Venom proteome of neonate male Brazilian lancehead (Bothrops moojeni)

Venom was milked from newborn male Bothrops moojeni, a pit viper of central Brazil, and pooled. It was then digested and analysed by label-free data-independent mass spectrometry. Bites from young lanceheads are known mainly for clotting disturbances, whereas adult bites cause more local tissue damage. This sample represents the earliest life stage in a study of how the venom changes as the snakes grow.

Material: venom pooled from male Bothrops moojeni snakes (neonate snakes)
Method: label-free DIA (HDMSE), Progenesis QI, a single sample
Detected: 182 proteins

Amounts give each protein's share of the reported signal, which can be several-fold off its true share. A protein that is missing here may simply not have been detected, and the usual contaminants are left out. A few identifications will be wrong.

Snake venom metalloproteinase BmooMPalpha-I-like isoform (A0A2H4N390): 10%; Basic phospholipase A2 Bfon11 (P0DMH0): 6.3%; Basic phospholipase A2 homolog MjTX-I (P82114): 6.3%; Zinc metalloproteinase-disintegrin-like batroxstatin-1 (C5H5D2): 4.6%; Snake venom metalloproteinase BpMP-1 (C0HJU2): 4.5%; Snake venom vascular endothelial growth factor toxin (A0A1L8D651): 3.2%; Snake venom metalloproteinase (A0A1L8D646): 3.2%; BATXSVSP6 (A0A1L8D674): 2.9%; BATXSVSP1 (A0A1L8D620): 2.8%; Snake venom serine protease HS114 (Q5W959): 2.7%; BATXSVSP20 (A0A1L8D5T9): 2.6%; Basic phospholipase A2 homolog BaTX (P86453): 2.6%; BATXSVMPII4 (A0A1L8D5Z3): 2%; Snake venom metalloproteinase (A0A1L8D691): 1.7%; Snake venom 5'-nucleotidase (A0A1L8D667): 1.7%; BATXPLA2 (A0A1L8D5Z7): 1.7%; Metalloprotease BOJUMET II (Q7T1T5): 1.4%; MP_IIx2 SVMP (E3UJL8): 1.3%; Cysteine-rich Venom Protein Moojin (A0A1L8D673): 1.3%; BATXSVMPI6 (A0A1L8D5Y8): 1.3%; Basic phospholipase A2 homolog 2 (P24605): 1.3%; Snake venom metalloproteinase (A0A1L8D677): 1.2%; Zinc metalloproteinase leucurolysin-B (P86092): 1.2%; Thrombin-like enzyme leucurobin (P0DJ86): 1.1%; Snaclec GPIB-binding protein subunit beta (Q9PSM5): 1.1%.
C-type lectin isoform 1 (A0A2H4N3D3): 1%; MP_III3 SVMP (E3UJL2): 0.98%; L-amino acid oxidase (X2L4E2): 0.97%; BATXCTL18 (A0A1L8D6G9): 0.96%; BATXCTL30 (A0A1L8D644): 0.91%; Snake venom metalloproteinase (A0A1L8D689): 0.91%; BATXSVSP19 (A0A1L8D626): 0.81%; Snake venom metalloproteinase (A0A1L8D5X3): 0.76%; BATXCTL9 (A0A1L8D657): 0.76%; Snake venom metalloproteinase (A0A1L8D5X6): 0.75%; Thrombin-like enzyme barnettobin (K4LLQ2): 0.68%; BATXSVSP7 (A0A1L8D5U8): 0.67%; BATXSVSP5 (A0A1L8D5W5): 0.65%; BATXSVSP3 (A0A1L8D5W4): 0.65%; BATXPDE1 (A0A1L8D6B7): 0.61%; Phospholipase A2 homolog 1 (Q6JK69): 0.6%; BATXCTL42 (A0A1L8D630): 0.58%; Snake venom metalloproteinase BaP1 (P83512): 0.56%; Zinc metalloproteinase-disintegrin-like BaG (P0C7B1): 0.55%; Thrombin-like enzyme batroxobin (P04971): 0.47%; C-type lectin BjL (Q9PRY7): 0.46%; Snake venom metalloproteinase (A0A1L8D5X4): 0.45%; Snake venom metalloproteinase BjussuMP-2 (Q7T1T4): 0.44%; BATXSVMPII5 (A0A1L8D675): 0.44%; L-amino-acid oxidase (B5AR80): 0.37%.
Phospholipase B-like (A0A2H4N395): 0.37%; Acidic phospholipase A2 BthA-1 (Q8AXY1): 0.37%; Snake venom metalloproteinase (A0A1L8D5X7): 0.36%; BATXSVSP15 (A0A1L8D5W3): 0.31%; BATXCTL27 (A0A1L8D650): 0.3%; BATXSVSP12 (A0A1L8D658): 0.27%; Basic phospholipase A2 homolog M1-3-3 (Q9PVE3): 0.26%; MP_IIx1 SVMP (E3UJL7): 0.25%; BATXSVSP13 (A0A1L8D5V4): 0.24%; BATXCTL1 (A0A1L8D6F1): 0.23%; Hyaluronidase (C0L2W4): 0.23%; Putative phospholipase A2-like myotoxin Myo-II (I2DAL6): 0.21%; Snake venom metalloproteinase (A0A1L8D5V7): 0.21%; BATXCTL26 (A0A1L8D631): 0.2%; BATXCTL29 (A0A1L8D639): 0.19%; Zinc metalloproteinase-disintegrin-like bothropasin (O93523): 0.19%; BATXCTL23 (A0A1L8D6A2): 0.18%; BATXSVMPII2 (A0A1L8D6A9): 0.17%; Snake venom metalloproteinase (A0A1L8D6A0): 0.17%; Platelet-aggregating proteinase PA-BJ (P81824): 0.17%; Amine oxidase (A0A1L8D615): 0.16%; Glutaminyl-peptide cyclotransferase (QPCT): 0.16%; MP_III1 SVMP (E3UJL0): 0.16%; BATXVEGF5 (A0A1L8D5V6): 0.15%; Phospholipase A2 3 (C0HJP9): 0.15%.
BATXSVSP11 (A0A1L8D610): 0.13%; BATXCTL35 (A0A1L8D619): 0.13%; Calglandulin (Q8AY75): 0.13%; Snaclec bothroinsularin subunit beta (P0C930): 0.13%; BATXCTL12 (A0A1L8D661): 0.12%; Snaclec botrocetin subunit alpha (P22029): 0.11%; BATXPLA4 (A0A1L8D6C4): 0.1%; L-amino-acid oxidase BjussuLAAO-I (Q6TGQ9): 0.1%; Acidic phospholipase A2 (P81243): 0.097%; Zinc metalloproteinase/disintegrin (Q072L5): 0.079%; Snake venom metalloproteinase (A0A1L8D633): 0.079%; Snake venom metalloproteinase (A0A1L8D5V8): 0.075%; Zinc metalloproteinase/disintegrin (Q5XUW8): 0.075%; BATXSVSP14 (A0A1L8D5V3): 0.075%; Acidic phospholipase A2 SpII RP4 (P86456): 0.069%; Waprin 1 (A0A1L8D652): 0.067%; Snaclec botrocetin subunit beta (P22030): 0.063%; BATXCTL34 (A0A1L8D6E6): 0.062%; Phospholipase A2 inhibitor clone 04 (B1A4P7): 0.061%; Snake venom metalloproteinase atroxlysin-1 (P85420): 0.061%; Zinc metalloproteinase-disintegrin-like BjussuMP-1 (Q1PHZ4): 0.06%; Snake venom metalloproteinase (A0A1L8D5Z1): 0.053%; BATXCTL19 (A0A1L8D645): 0.053%; BATXSVMPII3 (A0A1L8D5Z6): 0.047%; Bradykinin-potentiating/C-type natriuretic peptide isoform 1 (Q7T1M4): 0.047%.
Snake venom metalloproteinase (A0A1L8D656): 0.044%; Basic phospholipase A2 homolog myotoxin II (Q9I834): 0.043%; Snake venom metalloproteinase BleucMP (P0DJJ6): 0.043%; Snake venom metalloproteinase basparin-A (P84035): 0.041%; BATXCTL50 (A0A1L8D624): 0.041%; MP_III2 SVMP (E3UJL1): 0.041%; Snake venom metalloproteinase (A0A1L8D5X1): 0.038%; Thrombin-like enzyme KN-BJ 2 (O13069): 0.037%; Zinc metalloproteinase-disintegrin-like HF3 (Q98UF9): 0.037%; BATXCTL32 (A0A1L8D638): 0.035%; Snake venom metalloproteinase BpirMP (P0DL29): 0.034%; BATXSVSP17 (A0A1L8D5R9): 0.032%; Acidic myotoxic phospholipase A2 (A0A2D1UXN7): 0.032%; Snake venom metalloproteinase BnP1 (P0C6S0): 0.028%; Snake venom serine protease homolog (Q7T229): 0.026%; Zinc metalloproteinase-disintegrin-like batroxstatin-3 (C5H5D4): 0.026%; Basic phospholipase A2 homolog bothropstoxin-II (P45881): 0.024%; Basic phospholipase A2 myotoxin I (P20474): 0.021%; BATXPLA3 (A0A1L8D611): 0.018%; Snake venom serine protease BITS01A (Q8QG86): 0.017%; L-amino-acid oxidase BmooLAAO-I (Q6TGQ8): 0.017%; Thrombin-like enzyme bhalternin (P0CG03): 0.016%; BATXSVMPII7 (A0A1L8D649): 0.015%; Snake venom metalloproteinase (A0A0K2JNB8): 0.014%; BATXSVSP16 (A0A1L8D664): 0.013%.
Endothelin converting enzyme-like protein 1 (ECEL1): 0.013%; BATXPLA6 (A0A1L8D605): 0.012%; Snake venom metalloproteinase neuwiedase (Q9I9R4): 0.011%; Acidic phospholipase A2 BE-I-PLA2 (Q2HZ28): 0.01%; MP_I1 SVMP (E3UJL3): 0.01%; Acidic phospholipase A2 BITP01A (Q8QG87): 0.0092%; Acidic phospholipase A2 2 (P86389): 0.0091%; MP_IIx3 SVMP (E3UJL9): 0.0084%; BATXVEGF4 (A0A1L8D5U5): 0.0072%; Zinc metalloproteinase-disintegrin-like berythractivase (Q8UVG0): 0.0062%; Snake venom metalloproteinase leucurolysin-A (P84907): 0.0056%; Zinc metalloproteinase-disintegrin-like bothrojarin-3 (Q0NZX8): 0.0055%; Snake venom metalloproteinase (A0A1L8D5W6): 0.0049%; BATXCTL31 (A0A1L8D6B9): 0.0048%; Snake venom metalloproteinase BnP2 (P0C6S1): 0.0048%; Acidic phospholipase A2 BpirPLA2-I (C9DPL5): 0.0045%; BATXKUN1 (A0A1L8D621): 0.0042%; Acidic phospholipase A2 (P86907): 0.0042%; Zinc metalloproteinase-disintegrin-like bothrojarin-4 (Q0NZX7): 0.0041%; BATXSVMPI4 (A0A1L8D6A8): 0.004%; Atroxlysin-III (A0A1S6K7T1): 0.004%; BATXCTL36 (A0A1L8D623): 0.0035%; BATXCTL11 (A0A1L8D6E3): 0.0035%; BATXPLA1 (A0A1L8D5Z4): 0.0035%; BATXSVSP8 (A0A1L8D5V0): 0.0034%.
BATXCTL4 (A0A1L8D6H4): 0.0033%; BATXCTL38 (A0A1L8D6E9): 0.0033%; Snake venom serine protease HS112 (Q5W960): 0.0032%; Basic phospholipase A2 BmTX-I (P0C8M1): 0.0032%; Snake venom metalloproteinase (A0A1L8D666): 0.0029%; Snaclec aspercetin subunit alpha (P0DJC8): 0.0025%; BATXCTL21 (A0A1L8D6C9): 0.0023%; Zinc metalloproteinase-disintegrin-like batroxstatin-2 (C5H5D3): 0.0023%; MP_IIb1 SVMP (E3UJL5): 0.0019%; Snake venom vascular endothelial growth factor toxin (Q90X23): 0.0018%; BATXCTL17 (A0A1L8D659): 0.0017%; BATXSVSP2 (A0A1L8D668): 0.0012%; Snaclec bothrojaracin subunit alpha (Q56EB1): 0.0011%; Snake venom serine protease pictobin (U5YCR8): 0.001%; Zinc metalloproteinase-disintegrin-like jararhagin (P30431): 0.001%; BATXSVSP18 (A0A1L8D5U3): 0.00091%; Snake venom serine protease homolog HS120 (Q5W958): 0.0008%; BATXCTL20 (A0A1L8D654): 0.00068%; Basic phospholipase A2 homolog 4a (P0C616): 0.0006%; BATXCTL5 (A0A1L8D647): 0.00052%; C-type lectin BpLec (P86970): 0.00033%; Snake venom metalloproteinase bothrojaractivase (P0C7A9): 0.00027%; BATXSVMPII1 (A0A1L8D600): 0.00022%; L-amino-acid oxidase (P0CC17): 0.0002%; BATXCTL41 (A0A1L8D6B3): 0.00016%.
Snake venom serine protease BthaTL (Q6IWF1): 0.000094%; Basic phospholipase A2 homolog bothropstoxin-I (Q90249): 0.000066%; Botrocetin-2 alpha (bot-2A): 0.000059%; Zinc metalloproteinase-disintegrin-like bothrojarin-1 (Q0NZY0): 0.000035%; TNF receptor-associated factor 6 (TRAF6): 0.000028%; Metalloprotease BOJUMET III (Q7T1T3): 0.0000035%; Acidic phospholipase A2 BmooPLA2 (G3DT18): 0.000000033%.

The top of the list consists of snake venom metalloproteinases, basic phospholipase A2 and Lys49-type myotoxin homologs such as MjTX-I, and serine proteases. Thrombin-like enzymes, C-type lectins and a venom VEGF are also prominent. Many identifications are matched to sequences from related Bothrops species, especially B. atrox, so names reflect the closest database homolog and not necessarily a B. moojeni protein.